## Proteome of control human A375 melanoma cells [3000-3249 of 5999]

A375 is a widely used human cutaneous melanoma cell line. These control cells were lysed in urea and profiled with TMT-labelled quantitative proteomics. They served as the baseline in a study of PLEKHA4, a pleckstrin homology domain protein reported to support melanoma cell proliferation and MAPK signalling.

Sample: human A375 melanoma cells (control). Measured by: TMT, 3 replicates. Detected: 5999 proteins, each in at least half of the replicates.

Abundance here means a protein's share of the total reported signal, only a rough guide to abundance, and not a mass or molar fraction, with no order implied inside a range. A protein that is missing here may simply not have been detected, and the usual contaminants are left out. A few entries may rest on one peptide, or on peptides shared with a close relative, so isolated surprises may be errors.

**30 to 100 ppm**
A0A140VJL6 (Isoamyl acetate-hydrolyzing esterase 1 homolog); A0A1U9X7A8 (Bromodomain-containing protein 2); A0A1U9X8J5 (Zinc transporter SLC39A7); A0A384P5U7 (Epididymis secretory sperm binding protein); A7UJ17 (DnaJ); A8JZZ8 (Mitochondrial chaperone BCS1); A8K237 (NADH-cytochrome b5 reductase); A8K3R3 (cDNA FLJ75284, highly similar to Homo sapiens RAB guanine nucleotide exchange factor (GEF) 1 (RABGEF1), mRNA); A8K6Y2 (Serine/threonine-protein phosphatase 2A 56 kDa regulatory subunit); A8K7A1 (RNA helicase); A8K8N5 (cDNA FLJ76940, highly similar to Homo sapiens ubiquitin specific peptidase 8 (USP8), mRNA); A8KAL2 (Golgin subfamily A member 5); A8KAP4 (Autophagy-related protein 13); AASS (Aminoadipate-semialdehyde synthase); AATF (Protein AATF).
ABRAXAS2 (BRISC complex subunit Abraxas 2); ACAP2 (Arf-GAP with coiled-coil, ANK repeat and PH domain-containing protein); AHR (Aryl hydrocarbon receptor); AIP (peptidylprolyl isomerase); AKAP13 (AKAP13); ALG2 (Alpha-1,3/1,6-mannosyltransferase ALG2); ANKHD1 (Ankyrin repeat and KH domain-containing protein 1); ANKMY2 (Ankyrin repeat and MYND domain containing 2, isoform CRA_b); ANO10 (Anoctamin-10); ANO6 (Anoctamin); APOO (MICOS complex subunit MIC26); APP (Amyloid-beta A4 protein); ARG2 (Arginase); ARPC1B (Actin-related protein 2/3 complex subunit); ARPC4 (Actin-related protein 2/3 complex subunit 4).
ATG9A (Autophagy-related protein 9A); ATM (Serine-protein kinase ATM); ATP6V1F (V-type proton ATPase subunit F); B2R6Z9 (UDP-N-acetylglucosamine--dolichyl-phosphate N-acetylglucosaminephosphotransferase); B2RAE8 (cDNA, FLJ94870, highly similar to Homo sapiens melanoma antigen, family A, 10 (MAGEA10), mRNA); B2RDT9 (Zinc finger protein 830); B3GLCT (Beta-1,3-glucosyltransferase); B3KQ71 (cDNA FLJ32982 fis, clone THYMU1000002, highly similar to Golgi phosphoprotein 3); B3KR70 (cDNA FLJ33764 fis, clone BRCOC2000360, highly similar to Vacuolar ATP synthase subunit S1); B3KT25 (cDNA FLJ37504 fis, clone BRAWH2017103, highly similar to ATPase WRNIP1); B3KU09 (cDNA FLJ39034 fis, clone NT2RP7008085, highly similar to Homo sapiens ring finger protein 123 (RNF123), mRNA); B3KVU0 (Phosphate transporter); B4DGI3 (TNF receptor-associated factor); B4DHW9 (4-phosphopantetheine phosphatase); B4DIW0 (Palmitoyltransferase).
B4DL52 (cDNA FLJ54017, highly similar to IWS1 homolog); B4DNH1 (Profilin); B4DRL5 (cDNA FLJ60834, highly similar to Engulfment and cell motility protein 2 (CED-12 homolog A)); B4DSC2 (Elongation of very long chain fatty acids protein); B4DSD4 (cDNA FLJ58856); B4DU15 (cDNA FLJ54549, highly similar to Pumilio homolog 1); B4DVZ5 (cDNA FLJ53481, highly similar to Nucleolar autoantigen No55); B4DXV9 (Protein arginine methyltransferase NDUFAF7); B4E083 (polo kinase); B4E1S3 (cDNA FLJ57860, highly similar to Transmembrane protein 109); B4GALT1 (Beta-1,4-galactosyltransferase 1); B7Z5W0 (cDNA FLJ53174, highly similar to Numb-like protein); BAIAP2L1 (BAR/IMD domain-containing adapter protein 2-like 1); BCAS2 (Pre-mRNA-splicing factor SPF27); BRCC3 (Lys-63-specific deubiquitinase BRCC36).
BRD8 (Bromodomain-containing protein 8); BRI3BP (BRI3-binding protein); BRK1 (Protein BRICK1); BRMS1 (Breast cancer metastasis-suppressor 1); BUD23 (Probable 18S rRNA (guanine-N(7))-methyltransferase); C3 (Complement C3); C9orf32 (Chromosome 9 open reading frame 32, isoform CRA_a); CA9 (Carbonic anhydrase); CANT1 (Calcium activated nucleotidase 1, isoform CRA_b); CASP7 (Caspase-7); CD81 (CD81 antigen); CDK4 (Cyclin-dependent kinase 4); CDK7 (Cyclin-dependent kinase 7); CELF1 (CUGBP Elav-like family member 1); CETN3 (Centrin-3).
CHAF1B (Chromatin assembly factor 1 subunit B); CIAO1 (Probable cytosolic iron-sulfur protein assembly protein CIAO1); CMSS1 (Protein CMSS1); CMTR1 (Cap-specific mRNA (nucleoside-2'-O-)-methyltransferase 1); COL4A2 (Collagen, type IV, alpha 2, isoform CRA_a); COL6A1 (Collagen alpha-1(VI) chain); CRELD2 (Protein disulfide isomerase CRELD2); CRYZL1 (Quinone oxidoreductase-like protein 1); CUTA (Protein CutA); CUX1 (Homeobox protein cut-like); DBT (Lipoamide acyltransferase component of branched-chain alpha-keto acid dehydrogenase complex, mitochondrial); DCP1A (5-(N(7)-methylguanosine 5-triphospho)-[mRNA] hydrolase); DCUN1D1 (DCN1-like protein); DHPS (Deoxyhypusine synthase); DKFZp451A052 (YTH domain-containing family protein).
DMAP1 (DNA methyltransferase 1-associated protein 1); DNAJC17 (DnaJ homolog subfamily C member 17); DPH6 (Diphthine--ammonia ligase); DUS3L (tRNA-dihydrouridine(47) synthase [NAD(P)(+)]-like); DUSP23 (Dual specificity protein phosphatase 23); DUSP3 (Dual specificity protein phosphatase 3); DYNC1LI2 (Dynein light intermediate chain); EDARADD (phosphopyruvate hydratase); EEFSEC (Selenocysteine-specific elongation factor); EOGT (EGF domain-specific O-linked N-acetylglucosamine transferase); ERCC4 (DNA repair endonuclease XPF); EXOSC3 (Exosome complex component RRP40); EYA3 (Protein phosphatase EYA3); FAM114A2 (Protein FAM114A2); FAS (Tumor necrosis factor receptor superfamily member 6).
FBXL20 (F-box/LRR-repeat protein 20); FDX1 (Adrenodoxin, mitochondrial); FLJ22555 (M-AAA protease-interacting protein 1, mitochondrial); FOSL2 (Fos-related antigen 2); FUNDC2 (Alternative protein FUNDC2); GAPD (Glyceraldehyde 3-phosphate dehydrogenase); GCLC (Glutamate--cysteine ligase); GCLM (Glutamate--cysteine ligase regulatory subunit); GGPS1 (Geranylgeranyl diphosphate synthase 1, isoform CRA_a); GID8 (Glucose-induced degradation protein 8 homolog); GPD1L (Glycerol-3-phosphate dehydrogenase 1-like protein); GTPBP10 (GTP-binding protein 10); GTPBP6 (Putative GTP-binding protein 6); hCG_1640809 (HCG1640809, isoform CRA_b); HCTP4 (HCTP4).
HEL-S-273 (Epididymis secretory protein Li 273); HERC5 (E3 ISG15--protein ligase HERC5); HGH1 (Protein HGH1 homolog); HLA-A (HLA class I histocompatibility antigen, A alpha chain); HMGN1 (High-mobility group nucleosome binding domain 1); HOOK3 (Protein Hook homolog 3); HRSP12 (2-iminobutanoate/2-iminopropanoate deaminase); IBA57 (Iron-sulfur cluster assembly factor IBA57, mitochondrial); IDI1 (isopentenyl-diphosphate Delta-isomerase); INTS6 (Integrator complex subunit 6); ISCU (Iron-sulfur cluster assembly enzyme ISCU, mitochondrial); KATNB1 (Katanin p80 WD40 repeat-containing subunit B1); KDM3A (Lysine-specific demethylase 3A); KIAA1033 (KIAA1033 protein); KIFBP (KIF-binding protein).
LAMTOR5 (Ragulator complex protein LAMTOR5); LMCD1 (LIM and cysteine-rich domains protein 1); LOC392742 (Similar to Piccolo protein (Aczonin)); LPCAT4 (Lysophospholipid acyltransferase LPCAT4); LRCH4 (Leucine-rich repeat and calponin homology domain-containing protein 4); LSM1 (U6 snRNA-associated Sm-like protein LSm1); LYPLAL1 (Lysophospholipase-like protein 1); MAP3K7 (Mitogen-activated protein kinase kinase kinase 7); MAPKAPK2 (MAP kinase-activated protein kinase 2); MAPRE2 (Microtubule-associated protein RP/EB family member 2); MAX (Protein max); MIER1 (Mesoderm induction early response protein 1); MORF4L1 (Mortality factor 4-like protein 1); MRPL13 (39S ribosomal protein L13, mitochondrial); MRPL24 (Large ribosomal subunit protein uL24m).
MRPL46 (Large ribosomal subunit protein mL46); MRPL58 (Peptidyl-tRNA hydrolase ICT1, mitochondrial); MSI2 (RNA-binding protein Musashi homolog 2); MSRA (Mitochondrial peptide methionine sulfoxide reductase); MST024 (C12orf10 protein); MYEF2 (Myelin expression factor 2); N4BP1 (NEDD4-binding protein 1); NCAPH2 (Condensin-2 complex subunit H2); NDUFA11 (NADH dehydrogenase [ubiquinone] 1 alpha subcomplex subunit 11); NDUFA3 (NADH dehydrogenase [ubiquinone] 1 alpha subcomplex subunit 3); NEK7 (Serine/threonine-protein kinase Nek7); NFAT5 (Nuclear factor of activated T-cells 5, tonicity-responsive, isoform CRA_b); NHLRC2 (NHL repeat-containing protein 2); NOL8 (Nucleolar protein 8); NOM1 (Nucleolar MIF4G domain-containing protein 1).
NOTCH2 (Neurogenic locus notch homolog protein 2); NRAS (GTPase NRas); OR1M1 (Olfactory receptor 1M1); OS9 (Protein OS-9); OTULIN (Ubiquitin thioesterase otulin); PAXBP1 (PAX3- and PAX7-binding protein 1); PDHX (Pyruvate dehydrogenase protein X component, mitochondrial); PDK3 ([Pyruvate dehydrogenase (acetyl-transferring)] kinase isozyme 3, mitochondrial); PET100 (Protein PET100 homolog, mitochondrial); PEX11B (Peroxisomal biogenesis factor 11B, isoform CRA_a); PEX6 (Peroxisomal ATPase PEX6); PGP (Glycerol-3-phosphate phosphatase); PLBD2 (Putative phospholipase B-like 2); PON2 (Paraoxonase); PPCS (Phosphopantothenate--cysteine ligase).
PPP6C (Serine/threonine-protein phosphatase 6 catalytic subunit); PRCP (Lysosomal Pro-X carboxypeptidase); PRNP (Major prion protein); PRPSAP1 (Phosphoribosyl pyrophosphate synthetase-associated protein 1, isoform CRA_a); PTBP3 (Polypyrimidine tract-binding protein 3); PTPN14 (Tyrosine-protein phosphatase non-receptor type 14); PURB (Transcriptional regulator protein Pur-beta); Q53F47 (Protein Dr1); Q53HG1 (NADH dehydrogenase [ubiquinone] 1 alpha subcomplex subunit 12); Q5GJ64 (DNA mismatch repair protein MLH1); Q5U0L9 (Homer homolog 3 (Drosophila)); Q71N00 (C75F); Q7LD69 (NADH dehydrogenase [ubiquinone] iron-sulfur protein 7, mitochondrial); RAB23 (RAB23, member RAS oncogene family, isoform CRA_a); RAB9A (RAB9A, member RAS oncogene family, isoform CRA_a).
RANBP6 (Ran-binding protein 6); RAPH1 (Ras-associated and pleckstrin homology domains-containing protein 1); RASSF8 (Ras association domain-containing protein 8); RFT1 (Protein RFT1 homolog); RICTOR (Rapamycin-insensitive companion of mTOR); RPGRIP1 (X-linked retinitis pigmentosa GTPase regulator-interacting protein 1); RPL39 (Large ribosomal subunit protein eL39); RPLP1 (Ribosomal protein, large, P1, isoform CRA_a); RPS15A (Small ribosomal subunit protein uS8); RPUSD2 (Pseudouridylate synthase RPUSD2); RSL24D1 (Probable ribosome biogenesis protein RLP24); S100A2 (Protein S100-A2); SCRN3 (SCRN3 protein); SCYL2 (SCY1-like protein 2); SEH1L (Nucleoporin SEH1).
SERPINB1 (Leukocyte elastase inhibitor); SERPINB6 (Serpin B6); SH3KBP1 (SH3 domain-containing kinase-binding protein 1); SHC1 (SHC-transforming protein 1); SLC25A6 (ADP/ATP translocase); SLC44A1 (Choline transporter-like protein 1); SMC5 (Structural maintenance of chromosomes protein 5); SMNDC1 (Survival of motor neuron-related-splicing factor 30); SMURF2 (E3 ubiquitin-protein ligase SMURF2); SPAG7 (Sperm-associated antigen 7); SRP19 (Signal recognition particle 19 kDa protein); STAT6 (Signal transducer and activator of transcription); STIM1 (Stromal interaction molecule 1); SUMO2 (Small ubiquitin-related modifier 2); SYDE1 (SYDE1).
TCP11L1 (T-complex protein 11-like protein 1); TFCP2 (Transcription factor CP2, isoform CRA_a); THADA (tRNA (32-2'-O)-methyltransferase regulator THADA); TIMM9 (Translocase of inner mitochondrial membrane 9 homolog (Yeast), isoform CRA_a); TMEM11 (Transmembrane protein 11, mitochondrial); TMEM201 (Transmembrane protein 201); TMEM230 (Transmembrane protein 230); TOE1 (Target of EGR1 protein 1); TOX4 (TOX high mobility group box family member 4); TP53RK (EKC/KEOPS complex subunit TP53RK); TRAPPC4 (Trafficking protein particle complex subunit); TRIM33 (Tripartite motif-containing 33, isoform CRA_a); TSSC4 (U5 small nuclear ribonucleoprotein TSSC4); UBE2G1 (Ubiquitin-conjugating enzyme E2 G1); UBE2R2 (Ubiquitin-conjugating enzyme E2 R2).
UBE2T (Ubiquitin-conjugating enzyme E2 T); UGGT2 (UDP-glucose:glycoprotein glucosyltransferase 2); VPS37B (Vacuolar protein sorting-associated protein 37B); W0FFG4 (Beclin-1); WAC (WW domain-containing adapter protein with coiled-coil); YKT6 (SNARE protein Ykt6); YTHDC1 (YTH domain-containing protein 1); ZBTB38 (Zinc finger and BTB domain-containing protein 38); ZNF800 (Zinc finger protein 800); ZWILCH (Protein zwilch homolog).